# Metabolites in large-intestine contents of germ-free C57BL/6J mice (HILIC negative mode) [1-171 of 342]

Large-intestine contents were taken from male germ-free C57BL/6J mice that had received only sterile culture medium by gavage. In the absence of microbes, these contents reflect undigested diet and host-derived material such as shed epithelium and bile.

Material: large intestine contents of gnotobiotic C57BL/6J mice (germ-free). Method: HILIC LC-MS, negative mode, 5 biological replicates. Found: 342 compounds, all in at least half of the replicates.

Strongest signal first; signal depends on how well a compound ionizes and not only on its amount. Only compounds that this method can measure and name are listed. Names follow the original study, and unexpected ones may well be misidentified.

- Galactitol
- Daidzein 4'-sulfate
- Glutamic acid
- 2-Ketogluconic acid
- Allantoin
- Xanthine
- Isocitric acid lactone
- Hypoxanthine
- LPC 16:0
- Uridine
- Sulfoacetic acid
- Glucuronic acid
- Asp-Glu
- Glutamine
- Threonine
- Arginine
- 2-Oxindole-3-acetic acid
- Uracil
- N-Acetylalanine
- LPC 18:2
- Cholesterol sulfate
- S-Sulfocysteine
- Succinic acid
- Inosine
- Daidzein
- LPC 18:1
- Asp-Lys
- Baicalin
- Aspartyl-Leucine
- Pantothenic acid
- Arabitol
- Asp-Phe
- Thymidine
- 4-Hydroxybenzaldehyde
- Val-Leu
- Asp-Ala
- Asparagine
- N-Acetylmethionine
- 5-Hydroxy-3,4-dihydro-2(1H)-quinolinone
- Asp-Asp
- Creatinine
- LPC 18:0
- Phosphoric acid
- Asp-Gln
- LPE 18:1
- LPE 18:2
- LPE 16:0
- LPG 16:0
- Serine
- Mannose
- Leucine or Isoleucine
- Phenylalanine
- LPE 18:0
- N-Acetylhistidine
- Raffinose
- 2-Hydroxyquinoline
- Asp-Ser
- Aspartic acid
- Val-Glu
- Asp-Tyr
- Ribitol
- Aspartyl-threonine
- Asp-Asn
- Deoxyuridine
- Orotic acid
- Asp-Arg
- Leu-Val
- Stachyose
- Taurine
- N-Acetyltryptophan
- 2'-O-Methyluridine
- Ala-Leu
- 4,6-Dihydroxypyrimidine
- Gly-Ile
- Galactinol
- Glu-Lys
- Thr-Val
- Valyl-Valine
- Threonic acid
- Alanine
- 13-HODE
- 2-Hydroxycinnamic acid
- Leu-Glu
- N-Acetylserine
- Leu-Ser
- Fucitol
- Val-Asp
- Asp-Trp
- Leu-Asp
- Azelaic acid
- N-Acetylvaline
- Ala-Ala
- 4-Pyridoxic acid
- Glycyl-Valine
- Thr-Thr
- N-Cinnamoylglycine
- Homovanillic acid sulfate
- Cystine
- Alanyl-isoleucine
- 2-Hydroxypalmitic acid
- 2-Hydroxyglutaric acid
- N-Acetylaspartylglutamic acid
- N-Carboxyethyl-gamma-aminobutyric acid
- N-Acetylglutamic acid
- N-Acetylneuraminic acid
- Pro-Hyp
- Ser-Val
- Citric acid
- Alanyl-Glutamic acid
- Valyl-Threonine
- Urocanic acid
- Pro-Ala
- Asp-His
- N-Acetylleucine
- Leu-Thr
- Guanosine
- 3-Methoxy-4-hydroxyphenylglycol sulfate
- LPC 16:1
- LPC O-16:1
- C12-AS
- trans-4-Hydroxyproline
- Isovitexin
- Trp-Thr
- Quinic acid
- Melezitose
- Glu-Leu
- N-Acetyltyrosine
- Adenine
- Wogonoside
- Ferulic acid
- Asp-Gly-Asp
- N2,N2-Dimethylguanosine
- Guanine
- gamma-Glutamylleucine
- Phe-Val
- Phe-Ser
- 13-HOTrE
- Glutaric acid
- Suberic acid
- Ala-Thr
- 1-Methyluric acid
- Val-Ser
- LPG 18:1
- Homogentisic acid
- Ile-Lys
- Val-Tyr
- Ser-Thr
- 3-Hydroxybutyric acid
- N-Formylmethionine
- Phe-Gly
- Caffeic acid
- Tyr-Leu
- Glutamyl-Alanine
- Phthalic acid
- Pseudouridine
- Methionine
- Val-Gly-Val
- 14-HDoHE
- Phe-Thr
- Verbascose
- N-Acetylgalactosaminitol
- Naringenin 4'-O-glucuronide
- Pro-Ser
- Isoschaftoside
- Gly-Glu
- Isoleucine
- Methionine sulfoxide
- 1-Methylguanosine
- LPC 18:3
- Ala-Asp
- Glucaric acid

Diet-derived compounds are prominent, including galactitol, the soy isoflavone conjugate daidzein 4'-sulfate, and daidzein itself. Host-derived lysophospholipids such as LPC 16:0, LPC 18:2 and several LPE species also appear relatively high, along with purine breakdown products such as xanthine, hypoxanthine and allantoin.